TG 54:5

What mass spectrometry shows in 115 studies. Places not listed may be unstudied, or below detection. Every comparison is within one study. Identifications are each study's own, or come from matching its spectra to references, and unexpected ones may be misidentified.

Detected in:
* blood plasma (Homo sapiens) | 19 studies
* blood plasma (Mus musculus) | 8 studies
* liver (Mus musculus) | 8 studies
* blood serum (Homo sapiens) | 7 studies
* feces (Homo sapiens) | 4 studies
* blood plasma (Rattus norvegicus) | 4 studies
* subcutaneous adipose tissue (Homo sapiens) | 3 studies
* sciatic nerve (Mus musculus) | 3 studies
* breast cancer cell lines (Homo sapiens) | 2 studies
* kidney cancer cell lines (Homo sapiens) | 2 studies
* liver cancer cell lines (Homo sapiens) | 2 studies
* prostate cancer cell lines (Homo sapiens) | 2 studies
* stomach cancer cell lines (Homo sapiens) | 2 studies
* thyroid cancer cells (Homo sapiens) | 2 studies
* urinary tract cancer cells (Homo sapiens) | 2 studies
* visceral adipose tissue (Homo sapiens) | 2 studies
* urine (Homo sapiens) | 2 studies
* Huh-7 Lok cells (Homo sapiens) | 2 studies
* liver (Homo sapiens) | 2 studies
* heart (Mus musculus) | 2 studies
* cecal contents (Mus musculus) | 2 studies
* retina (Mus musculus) | 2 studies
* skeletal muscle (Mus musculus) | 2 studies
* cerebral cortex (Mus musculus) | 2 studies
* lung airways (Mus musculus) | 2 studies
* blood serum (Mus musculus) | 2 studies
* liver (Rattus norvegicus) | 2 studies
* feces (microbial community with Homo sapiens) | 2 studies
* eggs (Aedes albopictus) | 1 study
* bulb (Allium sativum) | 1 study
* blood plasma (Bos taurus) | 1 study
* follicular fluid (Bos taurus) | 1 study
* duodenum (Canis lupus familiaris) | 1 study
* ileum (Canis lupus familiaris) | 1 study
* blood plasma (Canis lupus familiaris) | 1 study
* autonomic ganglia cancer cell lines (Homo sapiens) | 1 study
* biliary tract cancer cell lines (Homo sapiens) | 1 study
* bone cancer cell lines (Homo sapiens) | 1 study
* central nervous system cancer cell lines (Homo sapiens) | 1 study
* endometrium cancer cell lines (Homo sapiens) | 1 study
* haematopoietic and lymphoid cancer cell lines (Homo sapiens) | 1 study
* large intestine cancer cell lines (Homo sapiens) | 1 study
* lung cancer cell lines (Homo sapiens) | 1 study
* esophagus cancer cell lines (Homo sapiens) | 1 study
* ovary cancer cell lines (Homo sapiens) | 1 study
* pancreas cancer cell lines (Homo sapiens) | 1 study
* pleura cancer cell lines (Homo sapiens) | 1 study
* salivary gland cancer cell lines (Homo sapiens) | 1 study
* skin cancer cell lines (Homo sapiens) | 1 study
* soft tissue cancer cell lines (Homo sapiens) | 1 study
* upper aerodigestive tract cancer cell lines (Homo sapiens) | 1 study
* MDA-MB-468 cells (Homo sapiens) | 1 study
* adipocytes (Homo sapiens) | 1 study
* Huh7 cells (Homo sapiens) | 1 study
* GSC 8-11 cells (Homo sapiens) | 1 study
* pancreatic cyst fluid (Homo sapiens) | 1 study
* skeletal muscle (Homo sapiens) | 1 study
* muscle (Homo sapiens) | 1 study
* cerebrospinal fluid (Homo sapiens) | 1 study
* AML cell lines (Homo sapiens) | 1 study
* B-cell ALL cell lines (Homo sapiens) | 1 study
* B-cell lymphoma cell lines (Homo sapiens) | 1 study
* CML cell lines (Homo sapiens) | 1 study
* Ewing sarcoma cell lines (Homo sapiens) | 1 study
* T-cell ALL cell lines (Homo sapiens) | 1 study
* T-cell lymphoma cell lines (Homo sapiens) | 1 study
* bile duct cancer cell lines (Homo sapiens) | 1 study
* chondrosarcoma cell lines (Homo sapiens) | 1 study
* colorectal cancer cell lines (Homo sapiens) | 1 study
* endometrial cancer cell lines (Homo sapiens) | 1 study
* esophageal cancer cell lines (Homo sapiens) | 1 study
* giant cell tumor cells (Homo sapiens) | 1 study
* glioma cells (Homo sapiens) | 1 study
* other leukemia cell lines (Homo sapiens) | 1 study
* NSCLC cell lines (Homo sapiens) | 1 study
* small cell lung cancer cells (Homo sapiens) | 1 study
* Burkitt lymphoma cell lines (Homo sapiens) | 1 study
* diffuse large B-cell lymphoma cell lines (Homo sapiens) | 1 study
* Hodgkin lymphoma cell lines (Homo sapiens) | 1 study
* medulloblastoma cell lines (Homo sapiens) | 1 study
* melanoma cell lines (Homo sapiens) | 1 study
* mesothelioma cell lines (Homo sapiens) | 1 study
* multiple myeloma cells (Homo sapiens) | 1 study
* neuroblastoma cell lines (Homo sapiens) | 1 study
* osteosarcoma cell lines (Homo sapiens) | 1 study
* ovarian cancer cell lines (Homo sapiens) | 1 study
* pancreatic cancer cell lines (Homo sapiens) | 1 study
* soft tissue sarcoma cells (Homo sapiens) | 1 study
* upper aerodigestive cancer cells (Homo sapiens) | 1 study
* K562 cells (Homo sapiens) | 1 study
* tongue (Homo sapiens) | 1 study
* BT-549 cells (Homo sapiens) | 1 study
* CD4+ T cells (Homo sapiens) | 1 study
* breast milk (Homo sapiens) | 1 study
* prostate (Homo sapiens) | 1 study
* 22Rv1 cells (Homo sapiens) | 1 study
* BE(2) cells (Homo sapiens) | 1 study
* CHLA-122 cells (Homo sapiens) | 1 study
* CHLA-15 cells (Homo sapiens) | 1 study
* hepatocytes (Homo sapiens) | 1 study
* HCT116 cells (Homo sapiens) | 1 study
* intestinal lumen (Homo sapiens) | 1 study
* stool (Homo sapiens) | 1 study
* thyroid (Homo sapiens) | 1 study
* aortic valve (Homo sapiens) | 1 study
* frontal cortex (Homo sapiens) | 1 study
* Hep3B cells (Homo sapiens) | 1 study
* HT-1080 cells (Homo sapiens) | 1 study
* A549 cells (Homo sapiens) | 1 study
* juvenile whole animal (Metacarcinus magister) | 1 study
* whole animal (Metacarcinus magister) | 1 study
* proximal small intestine (Mus musculus) | 1 study
* distal small intestine (Mus musculus) | 1 study
* dorsal root ganglion (Mus musculus) | 1 study
* macrophages (Mus musculus) | 1 study
* epididymal adipose tissue (Mus musculus) | 1 study
* cecum (Mus musculus) | 1 study
* cecum (Mus musculus with Bacteroides thetaiotaomicron) | 1 study
* kidney (Mus musculus) | 1 study
* blood serum (Mus musculus with Toxoplasma gondii) | 1 study
* inguinal adipose tissue (Mus musculus) | 1 study
* perigonadal adipose tissue (Mus musculus) | 1 study
* heart ventricle (Mus musculus) | 1 study
* MC38 tumor (Mus musculus) | 1 study
* visceral adipose tissue (Mus musculus) | 1 study
* feces (Mus musculus) | 1 study
* CD4+ T cells (Mus musculus) | 1 study
* portal vein plasma (Mus musculus) | 1 study
* supraspinatus muscle (Rattus norvegicus) | 1 study
* distal colon (Rattus norvegicus) | 1 study
* colon (Rattus norvegicus) | 1 study
* intestinal neoplasm (Rattus norvegicus) | 1 study
* blood serum (Rattus norvegicus) | 1 study
* gastrocnemius muscle (Rattus norvegicus) | 1 study
* heart (Rattus norvegicus) | 1 study
* kidney (Rattus norvegicus) | 1 study
* lung (Rattus norvegicus) | 1 study
* fruit (Solanum lycopersicum) | 1 study

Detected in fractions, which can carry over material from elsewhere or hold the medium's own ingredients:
* corpus luteum, lipid droplets (Bos taurus) | 1 study
* culture medium (Homo sapiens) | 1 study
* blood plasma, HDL (Homo sapiens) | 1 study
* skeletal muscle, mitochondria (Homo sapiens) | 1 study
* frontal cortex, extracellular vesicles (Homo sapiens) | 1 study
* endothelial cells, extracellular vesicles (Mus musculus) | 1 study
* kidney cortex, mitochondria (Rattus norvegicus) | 1 study
* cultured cells, culture medium (Veillonella parvula) | 1 study

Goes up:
* human A549 lung adenocarcinoma cells | 20% FBS vs 10% FBS | 2.8× (n=6)
* tricuspid aortic valve tissue from female patients with fibro-calcific aortic valve disease | calcific vs mildly diseased section | 1.5× (n=6)
* blood plasma of mice | db/db diabetic vs db/m control | 2.7× (n=5)
* blood plasma of healthy adults in a meal-challenge crossover study | 2 h after GLA-rich meal vs fasting baseline | 2.5× (n=22)
* blood plasma of healthy adults in a meal-challenge crossover study | 2 h after control fat meal vs fasting baseline | 3.3× (n=20)
* blood plasma of healthy adult volunteers | 2 h vs 0 h after a control-fat meal | 3.3× (n=20)
* blood plasma of healthy adult volunteers | 4 h vs 0 h after a control-fat meal | 2.8× (n=20)
* blood plasma of healthy adults | 4 h after control fat meal vs before the meal | 3× (n=20)
* blood plasma of healthy adults | 2 h after GLA-rich borage oil meal vs before the meal | 2.6× (n=22)
* blood plasma of healthy adults | 2 h vs 0 h after control fat meal | 3.5× (n=20)
* blood plasma of healthy adults | 4 h vs 0 h after control fat meal | 2.9× (n=20)
* blood plasma of healthy adults | 2 h vs 0 h after a control fat meal | 2.9× (n=20)
* blood plasma of healthy adults | 4 h vs 0 h after a control fat meal | 2.5× (n=20)
* blood plasma of healthy adults | 2 h vs 0 h after a gamma-linolenic acid-rich fat meal | 2.3× (n=22)
* blood plasma of healthy adult volunteers | 4 h after control fat meal vs baseline | 2.3× (n=20)
* blood plasma of healthy adult humans | 2 h vs 0 h after control fat meal | 3.3× (n=20)
* blood plasma of healthy adult humans | 4 h vs 0 h after control fat meal | 2.9× (n=20)
* blood plasma of healthy adult humans | 2 h vs 0 h after gamma-linolenic acid fat meal | 2.4× (n=22)
* blood plasma of healthy adults | 4 h after control fat meal vs before the meal | 3.1× (n=20)
* blood plasma of healthy adults | 4 h after control fat meal vs before the meal | 2.3× (n=20)
* blood plasma of rats fed a high-fat diet vs blood plasma of rats fed a low-fat control diet | high-fat diet vs low-fat control diet, before meal | 1.7× (n=10)
* blood plasma of adult male FVB/NJ mice | streptozotocin-induced diabetes (16 weeks) vs non-diabetic vehicle | 3.3× (n=6)
* serum of adult male and female Sprague-Dawley rats | repeated closed-head impacts vs sham, 4 h after | 1.5× (n=11)
* human iPSC-derived brain organoids | PTEN and TP53 knockout vs wild type, both 4 months old | 3.8× (n=5)
* human iPSC-derived brain organoids | PTEN, TP53, CDKN2A and CDKN2B knockout vs wild type, both 4 months old | 3.4× (n=5)
* human BT-549 breast cancer cells | eleostearic acid (25 µM, 8 h) vs vehicle, both with non-targeting siRNA | 4.5× (n=3)
* human BT-549 breast cancer cells | eleostearic acid (25 µM, 8 h) vs vehicle, both with ACSL1 siRNA | 4.5× (n=3)
* dorsal root ganglia of male C57BL/6 mice | high-fat diet vs control diet, at 16 weeks | 7.7× (n=10)
* dorsal root ganglia of male C57BL/6 mice | high-fat diet vs control diet, at 24 weeks | 6.7× (n=10)
* stool of healthy adult volunteers | vegan diet vs omnivore diet | 2.4× (n=8)
* human HCT 116 colon carcinoma cells | outer layer of 3D spheroid vs 2D monolayer | 3.2× (n=4)
* left ventricle heart tissue of mice | infarct region 3 h after ischemia/reperfusion vs sham control | 3.9× (n=6)
* left ventricle heart tissue of mice | border region 3 h after ischemia/reperfusion vs sham control | 2.3× (n=6)
* human Hep3B cells expressing PNPLA3(I148M) | oleic acid (24 h) vs basal medium, in PNPLA3(I148M) cells | 1.7× (n=12)
* human K562 cells | 1000 nM methotrexate (24 h) vs vehicle | 1.6× (n=10)
* liver of male humanized PPARa mice | PFOA vs vehicle | 2.1× (n=5)
* liver of adult male C57BL/6 mice | maternal high-fat diet vs maternal control diet, offspring on control diet | 4.9× (n=5)
* liver of adult male C57BL/6 mice | high-fat diet for mother and offspring vs control diet for both | 6.1× (n=4)
* human MDA-MB-468 breast cancer cells | 370 µM homocysteine for 8 h vs 100 µM methionine at 0 h | 1.5× (n=3)
* subcutaneous white adipose tissue pools from humans | obese vs lean, subcutaneous depot | 2× (n=3)

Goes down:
* blood plasma of rats | resistant starch diet vs control starch diet | 1.6× (n=7)
* blood plasma from adult women | saturated fat diet (4 weeks) vs baseline | 1.7× (n=7)
* blood plasma of healthy adult volunteers | enteral nutrition diet vs omnivore diet, day 5 | 1.7× (n=9)
* blood plasma of Ldlr-/- mice fed a high-fat diet enriched in trans unsaturated fatty acids | myriocin vs no myriocin, both on trans-unsaturated high-fat diet | 1.8× (n=10)
* blood plasma of 26-week-old female mice | alkylglycerol diet vs standard chow, in dilated cardiomyopathy | 1.6× (n=7)
* blood plasma of 26-week-old female mice | alkylglycerol diet vs standard chow, in non-transgenic mice | 2.2× (n=11)
* blood plasma of 26-week-old male mice | alkylglycerol diet vs standard chow, in dilated cardiomyopathy | 1.6× (n=8)
* colon of rats | fish oil vs control | 3.5× (n=3)
* colon of rats | fish oil vs no fish oil, both with AOM | 3.2× (n=3)
* distal colon of rats | fish oil vs no fish oil, without tumor | 1.9× (n=3)
* dorsal root ganglia of male C57BL/6 mice | diet reversal to 10% fat vs continued high-fat diet, at 24 weeks | 3.1× (n=10)
* dorsal root ganglia of male C57BL/6 mice | diet reversal to 10% fat vs continued high-fat diet, both with streptozotocin, at 24 weeks | 3.7× (n=10)
* stool of healthy adult volunteers | exclusive enteral nutrition diet vs omnivore diet | 4× (n=10)
* heart of adult male F344 rats | 8 weeks of endurance training vs sedentary control | 1.7× (n=5)
* ventricles of 26-week-old female mice | dilated cardiomyopathy vs non-transgenic, both on standard chow | 2.3× (n=8)
* ventricles of 26-week-old female mice | alkylglycerol diet vs standard chow, in dilated cardiomyopathy | 3.6× (n=7)
* ventricles of 26-week-old female mice | alkylglycerol diet vs standard chow, in non-transgenic mice | 3.9× (n=11)
* ventricles of 26-week-old male mice | alkylglycerol diet vs standard chow, in dilated cardiomyopathy | 3.2× (n=8)
* ventricles of 26-week-old male mice | alkylglycerol diet vs standard chow, in non-transgenic mice | 2.5× (n=7)
* liver of adult male C57BL/6 mice | macrophage Hif1a knockout vs wild type, maternal high-fat diet and control diet for offspring | 5.6× (n=5)
* microdissected lung airways of adult male BALB/c mice | house dust mite sensitization vs saline, filtered air | 1.8× (n=8)
* visceral adipose tissue of C57BL/6 mice bearing MC38 tumors | high fat diet vs control diet | 2.1× (n=5)

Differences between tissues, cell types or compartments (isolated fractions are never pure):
* left ventricle heart tissue of mice | infarct vs remote region 3 days after ischemia/reperfusion | 2.1× lower (n=6)